Pseudomonas aeruginosa Putative chemotaxis signal transduction protein (PA14_20750)

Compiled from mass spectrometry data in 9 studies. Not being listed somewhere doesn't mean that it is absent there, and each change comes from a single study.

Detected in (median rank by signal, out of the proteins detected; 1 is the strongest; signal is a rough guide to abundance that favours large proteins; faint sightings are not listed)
cultured cells | rank 330 of 2500 (8 studies, middle half 210 to 430)

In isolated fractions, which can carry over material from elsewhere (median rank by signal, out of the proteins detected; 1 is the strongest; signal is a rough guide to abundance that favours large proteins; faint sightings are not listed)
cultured cells, polyphosphate granule-enriched pellet | rank 64 of 720 (1 study)

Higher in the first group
10 h vs 1 h of growth — Pseudomonas aeruginosa PA14 liquid cultures — 1.7x (n=4)

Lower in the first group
nutrient-replete growth vs 48 h nitrogen starvation — Pseudomonas aeruginosa UCBPP-PA14 cells in MOPS minimal medium — 2.7x (n=4)